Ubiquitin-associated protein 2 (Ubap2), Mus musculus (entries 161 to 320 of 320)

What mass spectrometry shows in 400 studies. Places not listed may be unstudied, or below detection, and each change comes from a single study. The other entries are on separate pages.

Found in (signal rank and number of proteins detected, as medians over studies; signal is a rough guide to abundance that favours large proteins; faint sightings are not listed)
• T-cell blasts [rank 2600 of 4100 (1 study)]
• jejunum [rank 3300 of 6700 (2 studies, 2300 to 4300)]
• primary neurons [rank 3900 of 9200 (1 study)]
• lung [rank 3300 of 6600 (9 studies, middle half 2700 to 4500)]
• cortico-hippocampal neurons [rank 2600 of 4000 (1 study)]
• heart [rank 2900 of 4800 (12 studies, middle half 2600 to 3300)]
• colon [rank 3800 of 8200 (4 studies, 2600 to 5000)]
• colon epithelium (Mus musculus with Citrobacter rodentium) [rank 3300 of 6300 (1 study)]
• large intestine [rank 3500 of 7300 (1 study)]
• right ventricle [rank 3000 of 5100 (1 study)]
• glomerulus [rank 3400 of 6300 (3 studies, 2200 to 4300)]
• brain endothelial cells [rank 3200 of 5500 (1 study)]
• femur [rank 3400 of 6200 (1 study)]
• late 2-cell embryo [rank 3100 of 5200 (2 studies, 2800 to 3500)]
• brown adipose tissue [rank 3200 of 5300 (2 studies, 2400 to 4000)]
• bone marrow [rank 3800 of 7600 (2 studies, 3400 to 4200)]
• hematopoietic progenitor cells [rank 3600 of 6600 (1 study)]
• pelvis [rank 3500 of 6100 (1 study)]
• cerebellum [rank 3700 of 6700 (4 studies, 2500 to 4500)]
• right atrium [rank 3400 of 5500 (2 studies, 3300 to 3500)]
• liver [rank 3600 of 6400 (26 studies, middle half 3100 to 4100)]
• calvaria [rank 3100 of 4600 (1 study)]
• intestinal epithelial cells [rank 4000 of 7300 (1 study)]
• stomach [rank 4100 of 7700 (3 studies, 3200 to 4300)]
• left ventricle [rank 3400 of 5200 (2 studies, 3000 to 3800)]
• MIN6 cells [rank 4300 of 8300 (1 study)]
• kidney [rank 4000 of 6700 (6 studies, 2700 to 5000)]
• forearm bone [rank 3900 of 6400 (1 study)]
• prefrontal cortex [rank 3900 of 6300 (2 studies)]
• cultured microglia [rank 4100 of 7000 (1 study)]
• hippocampus [rank 4100 of 6900 (8 studies, middle half 3600 to 4500)]
• gonadal white adipocytes [rank 4400 of 7600 (1 study)]
• sciatic nerve [rank 4200 of 6700 (2 studies, 3500 to 4900)]
• brain [rank 4500 of 7800 (7 studies, 2700 to 5600)]
• proximal colon [rank 3900 of 5900 (1 study)]
• cortical astrocytes [rank 4100 of 6500 (1 study)]
• striatum [rank 4500 of 7800 (3 studies, 4200 to 5000)]
• hypothalamus [rank 4400 of 7100 (3 studies, 3700 to 4900)]
• lung fibroblasts [rank 4400 of 7100 (1 study)]
• distal colon [rank 4000 of 6000 (1 study)]
• microglia [rank 4400 of 7000 (3 studies, 4100 to 5600)]
• cerebral cortex [rank 4400 of 7000 (5 studies, 3500 to 5400)]
• adipose tissue [rank 4400 of 6500 (1 study)]
• glomeruli [rank 5400 of 9700 (1 study)]
• bone marrow inflammatory monocytes [rank 4600 of 6700 (1 study)]

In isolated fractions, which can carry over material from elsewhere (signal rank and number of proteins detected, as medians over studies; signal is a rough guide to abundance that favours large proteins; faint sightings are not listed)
• RAW264.7 cells, phagosomes [rank 130 of 2800 (1 study)]
• iKras PDAC cells, RNA-bound proteins (OOPS interface) [rank 250 of 2200 (1 study)]
• J774 macrophages, light membranes [rank 410 of 3100 (1 study)]
• brain microvessels, microvascular fragments [rank 810 of 9100 (1 study)]
• frontal cortex, synaptosomes [rank 530 of 3000 (1 study)]
• iKras PDAC cells, OOPS organic phase [rank 590 of 2600 (1 study)]
• embryonic stem cells, nucleus [rank 890 of 5400 (2 studies, 540 to 1200)]
• stem cells, chromatin [rank 790 of 4300 (1 study)]
• embryonic stem cells, cytosol [rank 750 of 3300 (1 study)]
• liver, extracellular matrix [rank 720 of 2800 (1 study)]
• C2C12 cells, cytoplasm [rank 1100 of 6900 (1 study)]
• pluripotent stem cells, chromatin [rank 1100 of 5600 (1 study)]
• bone marrow, cytoplasm [rank 1800 of 7300 (1 study)]

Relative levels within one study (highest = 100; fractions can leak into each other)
• thymus 100, spleen 16
• MII oocytes 100, late 1-cell embryo 91, late 2-cell embryo 35
• blastocyst 100, morula 45, MII oocytes 37, 8-cell embryo 29, down to late 2-cell embryo 16
• BV-2 cells 100, cultured microglia 39, microglia 34
• skeletal muscle 100, kidney 95, small intestine 88, spleen 75, down to subcutaneous white adipose tissue 29
• fractions of neural stem cells: whole 100, cytosol 95, nucleus 37

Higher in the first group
• mouse 661W photoreceptor-derived cells; 50 uM H2O2 for 12 h vs untreated: 1.3-fold (n=3)
• mouse oocytes and preimplantation embryos; 8-cell embryo vs 4-cell embryo: 1.5-fold (n=3)
• primary B cells from mouse lymph nodes, activated in culture; LPS + IL-4 stimulation vs naive: 11-fold (n=3)
• primary B cells from mouse lymph nodes; activated vs naive: 4.1-fold (n=3)
• CD19+ B cells sorted from lymph nodes of adult C57BL/6 mice; LPS and IL-4 (24 h) vs naive: 3.7-fold (n=3)
• B cells purified from lymph nodes of adult C57BL/6 mice; anti-CD40 (40 h) vs naive: 2.5-fold (n=3)
• B cells purified from lymph nodes of adult C57BL/6 mice; anti-CD40 + IL-4 (40 h) vs naive: 5-fold (n=3)
• B cells purified from lymph nodes of adult C57BL/6 mice; anti-IgM (40 h) vs naive: 5.9-fold (n=3)
• B cells purified from lymph nodes of adult C57BL/6 mice; anti-IgM + anti-CD40 (40 h) vs naive: 6.3-fold (n=3); this study has 2 more such comparisons
• blastocysts from C57BL/6J female x PWK/PhJ male mice, cultured in vitro from 8-cell embryos vs full-grown oocytes of C57BL/6J female mice; blastocyst vs full-grown oocyte: 1.5-fold (n=2)
• primary CD4+ T cells from mice transduced with an empty vector; CD3/CD28 activation for 24 h vs non-stimulated, empty vector: 1.5-fold (n=4)
• primary CD4+ T cells from mice transduced with an empty vector; CD3/CD28 activation for 48 h vs non-stimulated, empty vector: 2.1-fold (n=4)
• CD8+ T cells from wild-type mice; CD3/CD28 stimulation for 48 h vs not stimulated, Foxk1 knockout: 6.2-fold (n=4)
• mouse embryonic stem cell-derived gastruloids; 48 h vs 0 h: 1.6-fold (n=3)
• mouse embryonic stem cell-derived gastruloids; 72 h vs 0 h: 1.6-fold (n=3)
• immortalized adult-derived mouse microglial (IMG) cells; LPS (24 h) vs untreated, in wild type cells: 1.5-fold (n=3)
• immortalized mouse macrophages (wild type); LPS (6 h) vs untreated: 1.6-fold (n=3)
• immortalized mouse macrophages with CRISPR MARCKS knockout; LPS (24 h) vs untreated, in MARCKS knockout cells: 1.6-fold (n=3)
• inguinal white adipose tissue of adult male C57BL/6J mice; high-fat diet-induced obesity vs chow-fed control: 2.2-fold (n=5)
• intestinal epithelial cells isolated from the colon of mice; wild-type Citrobacter rodentium infection vs uninfected: 2.7-fold (n=2)
• liver of male C57BL/6 mice; CCl4 vs olive oil control: 1.3-fold (n=3)
• liver of LAP-tTA/tetO-MYC mice; MYC-driven hepatocellular carcinoma (MYC on) vs normal liver (MYC off): 4.9-fold (n=9)
• livers of adult female mice after 24 h fasting; hepatocyte Tsc1 knockout with RagA GTP vs wild type: 1.5-fold (n=4)
• cytoplasmic fraction of livers from 3-month-old C57BL/6 mice; hepatocyte-specific Atg7 knockout vs control: 2-fold
• cytoplasmic fraction of livers from 3-month-old C57BL/6 mice; hepatocyte Atg7 knockout with p62 T352A vs control: 2.4-fold
• liver of mice; partial hepatectomy vs control: 1.9-fold (n=7)
• mouse oocytes and preimplantation embryos; morula vs 8-cell embryo: 1.5-fold (n=3)
• naive CD4+ T cells purified from spleens of mice; 24 h activation with anti-CD3/CD28 vs resting, young mice: quantified only in young activated (n=3)
• mouse NIH-3T3 fibroblasts; valinomycin vs vehicle: 1.8-fold (n=3)
• mouse NIH-3T3 fibroblasts; valinomycin with oleic acid vs valinomycin alone: 1.6-fold (n=3)
• oocytes isolated from mouse ovaries; postnatal day 5 vs day 2: 1.7-fold (n=6)
• sorted blood reticulocytes of mice; Maea conditional knockout vs wild type: 1.9-fold (n=3)
• sorted blood reticulocytes of mice; Ube2h conditional knockout vs wild type: 2.3-fold (n=3)
• sorted blood reticulocytes of mice; Ypel5 conditional knockout vs wild type: 1.9-fold (n=3)
• sorted blood reticulocytes of mice; Ube2h conditional knockout (Vav1-Cre) vs wild type: 3-fold (n=3)
• sorted blood reticulocytes of mice; Maea conditional knockout (Vav1-Cre) vs wild type: 3.2-fold (n=2)
• flow-sorted splenic CD4+ T cells from Plasmodium chabaudi-infected mice at day 6 of infection; activated (CD11a-positive) vs control (CD11a-negative) CD4+ T cells, in P2rx7 knockout mice: quantified only in P2rx7-/- activated (n=3)

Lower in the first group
• splenic B cells from Cd23-cre mice activated for 24 h on CD40L-expressing feeder cells with IL-4; Eif4a1 knockout vs wild type: 2.5-fold (n=3)
• splenic follicular B cells from mice, sorted and activated in culture with anti-IgM and IL-4 for 24 h; Myc knockout vs control: 2-fold (n=3)
• primary B cells from mouse lymph nodes; MYCi361 vs untreated, both activated: 2.2-fold (n=3)
• mouse Ba/F3 cells expressing FLT3-ITD with the insertion in the juxtamembrane domain; quizartinib (24 h) vs untreated: 1.9-fold (n=4)
• mouse Ba/F3 cells expressing FLT3-ITD with the insertion in the tyrosine kinase domain; quizartinib (24 h) vs untreated: 1.7-fold (n=4)
• single pre-implantation mouse embryos; mTOR inhibitor (5 days) vs normal E4.5: 1.7-fold (n=4)
• tibial bone marrow of adult male C57BL/6JCrl mice; adenine-induced chronic kidney disease vs control diet, both vehicle-treated: 1.6-fold (n=5)
• membrane fraction of bone marrow cells from INR leukemic mice cultured ex vivo; methyl beta-cyclodextrin (6 h) vs vehicle: 1.7-fold (n=3)
• brain of C57BL/6J mice; 4 weeks vs 1 week of age: 2.2-fold (n=9)
• EpCAM+ colonic epithelial cells sorted from distal colon of C57BL/6 mice; C. rodentium-attached vs non-attached cells, wild-type infection at 6 dpi: 1.4-fold (n=3)
• EpCAM+ colonic epithelial cells sorted from distal colon of C57BL/6 mice; C. rodentium-attached vs non-attached cells, CRM12 infection at 6 dpi: 1.5-fold (n=3)
• cultured mouse cells with mutant ZNG1 vs cultured mouse cells with wild-type ZNG1; ZNG1 mutant vs wild type, both with Beng50: 1.6-fold (n=4)
• mouse embryonic fibroblasts and early iPSC colonies during reprogramming with Yamanaka factors; CYLD-deficient vs wild-type, day 3 of reprogramming: 1.9-fold (n=3)
• mouse embryonic fibroblasts and early iPSC colonies during reprogramming with Yamanaka factors; CYLD-deficient vs wild-type, day 4 of reprogramming: 1.9-fold (n=3)
• cultured early preimplantation embryos of mice; untreated culture for 12 h vs 0 h: 2-fold (n=2)
• mouse HL-1 cardiomyocyte cells; hypoxia (10% O2) 48 h vs normoxia: 2.2-fold (n=3)
• neutrophils differentiated from mouse Hoxb8 cells for 4 days vs mouse Hoxb8 cell-derived progenitors, before differentiation; day 4 neutrophils vs day 0 progenitors, control cells: 20-fold (n=3)
• mini-gut organoids grown from mouse Lgr5+ intestinal stem cells in Matrigel; differentiated enterocyte-like state (Wnt inhibition with IWP-2) vs crypt-like state (Wnt stimulation with CHIR99021): 2.4-fold (n=3)
• mini-gut organoids grown in Matrigel from mouse Lgr5+ intestinal stem cells; differentiated (Wnt inhibition, IWP-2) vs crypt-like (Wnt stimulation, CHIR99021): 2.5-fold (n=3)
• kidney of C57BL/6J mice; 4 weeks vs 1 week of age: 2.1-fold (n=10)
• late 2-cell embryos of B6D2F1 mice vs late 1-cell embryos of B6D2F1 mice; late 2-cell embryos vs late 1-cell embryos: 2.6-fold (n=2)
• mouse oocytes and preimplantation embryos; late 2-cell embryo vs late 1-cell embryo: 1.6-fold (n=3)
• whole lenses of postnatal day 1 C57BL/6J mice vs whole lenses of embryonic day 15.5 C57BL/6J mice; postnatal day 1 vs embryonic day 15.5, wild type: 1.7-fold (n=3)
• liver of male C57BL/6 mice; NPLC0393 vs no NPLC0393, both with CCl4: 1.3-fold (n=3)
• quiescent primary lung fibroblasts from mice, grown to confluence in culture; 32 °C vs 37 °C, both in 350 mOsm/l medium: 1.3-fold (n=2)
• oocytes isolated from mouse ovaries; postnatal day 15 vs day 10: 1.6-fold (n=6)
• phagosomes isolated from RAW264.7 mouse macrophages; IFN-γ activation vs resting: 2.8-fold (n=3)
• right ventricle of male C57BL/6J mice; old (20 months) vs young (3 months): 1.6-fold (n=5)
• spleen of C57BL/6J mice; 4 weeks vs 1 week of age: 1.8-fold (n=10)
• spleen of C57BL/6J mice; 8 weeks vs 4 weeks of age: 1.7-fold (n=10)

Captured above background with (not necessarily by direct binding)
• streptavidin pull-downs of biotinylated proteins from cortex of adult mice with astrocyte-specific AAV expression; astrocyte TurboID pull-down vs tdTomato control pull-down, both PBS-injected: quantified only in TurboID PBS (n=3)
• streptavidin pull-downs of biotinylated proteins from cortex of adult mice with astrocyte-specific AAV expression; astrocyte TurboID pull-down vs tdTomato control pull-down, both LPS-injected: quantified only in TurboID LPS (n=3)
• streptavidin pull-downs of biotinylated proteins from BV-2 mouse microglia expressing TurboID alone vs streptavidin pull-downs of biotinylated proteins from untransduced BV-2 mouse microglia; TurboID-expressing cells vs untransduced cells, both with biotin and PBS: quantified only in TurboID PBS (n=3)
• streptavidin pull-downs from L3-L5 dorsal root ganglia of adult mice fed biotin water; Advillin-Cre TurboID vs Cre-negative control, both given biotin water: 8.2-fold (n=8)
• streptavidin pull-downs of BirA*-fusion proximity labeling in mouse embryonic fibroblasts (MEFs); BirA*-Roquin-1 pull-down vs BirA* alone: 27-fold (n=4)
• anti-FLAG pull-downs from Eif4a2-knockout mouse embryonic stem cells; FLAG-Eif4a2 isoform 1 pull-down vs empty FLAG vector: 15-fold (n=3)
• streptavidin pull-downs of biotinylated proteins from nuclei of mouse embryonic stem cells; full-length ZFP57-TurboID pull-down vs TurboID alone: 3.3-fold (n=4)
• co-immunoprecipitations from wild-type mouse embryonic stem cells; EED pull-down vs control IgG: quantified only in EED pull-down (n=3)
• anti-DBT immunoprecipitates from heart lysates of mice; DBT antibody IP vs IgG IP, wild-type mice: quantified only in DBT IP WT (n=3)
• streptavidin pull-downs of biotinylated proteins from mouse im-PSC-C2 pancreatic fibroblasts; BirA*-TRIP6 proximity labelling vs BirA* alone: 6.6-fold (n=3)
• benzonase-treated chromatin immunoprecipitates from formaldehyde-crosslinked liver of C57BL/6N mice; PROX1 pull-down vs IgG control, with benzonase: quantified only in PROX1 (n=4)
• oligo-dT pull-downs of mRNA-bound proteins from mouse mIMCD-3 cells; UV-crosslinked vs non-crosslinked oligo-dT pull-down, hypoxia: quantified only in hypoxia crosslinked (n=3)
• streptavidin pull-downs of APEX2-biotinylated proteins from the substantia nigra pars compacta of adult mice with Anxa1-Cre-targeted dopamine neurons; Anxa1-Cre APEX2 pull-down vs Cre-negative control, Lrrk2 G2019S vehicle: quantified only in G2019S vehicle (n=3)

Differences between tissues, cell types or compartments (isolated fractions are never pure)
• Mus musculus bone marrow monocytes; CD11b-high vs CD11b-low precursors, both from control mice: 1.5-fold lower (n=4)
• Mus musculus; GFP-positive interneurons vs GFP-negative cells, both sham: 1.9-fold higher (n=6)
• Mus musculus; dorsal spinal cord vs dorsal root ganglia: 1.7-fold lower (n=6)
• FACS-sorted cells from mouse embryonic stem cell-derived gastruloids; RFP-positive vs reporter-negative cells: 1.6-fold lower (n=3)
• Mus musculus; Lgr5-high cells vs Lgr5-low cells: 1.6-fold higher (n=12)
• mouse neural stem cells; nucleus vs whole cell input: 2.6-fold lower (n=4)
• mouse neural stem cells; nucleus vs cytosol: 2.6-fold lower (n=4)
• Mus musculus; preCFU-E vs preMegE, both wild type: 1.6-fold higher (n=3)
• soleus muscle of mice, dissected into parts; tendon vs central muscle: 8-fold lower (n=4)
• Mus musculus; thymus vs spleen: 5.4-fold higher (n=3)

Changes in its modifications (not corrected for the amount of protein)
• S114 phosphorylation (Q91VX2): hippocampus of adult male C57BL/6N mice; pilocarpine-induced status epilepticus vs mock treatment, both 4 h after, diazepam given to both: 1.4-fold lower (n=4)
• S254 phosphorylation (Q91VX2): quiescent primary lung fibroblasts from mice, grown to confluence in culture; 32 °C vs 37 °C, both in 350 mOsm/l medium: 1.8-fold lower (n=2)
• S401 phosphorylation (Q91VX2): mouse NMuMG mammary epithelial cells stably expressing the indicated construct; Fgfr2 lacking exon 18 vs full-length Fgfr2: 1.7-fold higher (n=4)
• S634 phosphorylation (Q91VX2): mouse 3T3-L1 adipocytes differentiated in culture; dexamethasone vs untreated, both insulin-stimulated: 3-fold higher (n=4)
• Y1129 phosphotyrosine (Q91VX2): mouse NMuMG mammary epithelial cells stably expressing the indicated construct; Fgfr2 lacking exon 18 vs full-length Fgfr2: 1.7-fold higher (n=3)
• Y199 phosphotyrosine (Q91VX2): mouse NMuMG mammary epithelial cells stably expressing the indicated construct; Fgfr2 lacking exon 18 vs full-length Fgfr2: 2.4-fold higher (n=3)